**Macaca fascicularis EGM_04499 (Septin)**

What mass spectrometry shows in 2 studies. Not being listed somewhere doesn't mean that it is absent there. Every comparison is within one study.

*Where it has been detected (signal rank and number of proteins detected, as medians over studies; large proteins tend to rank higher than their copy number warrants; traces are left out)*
- spinal cord  no. 160 of 5200 (1 study)
- cerebral cortex  no. 280 of 5300 (1 study)
- liver  no. 1100 of 4300 (1 study)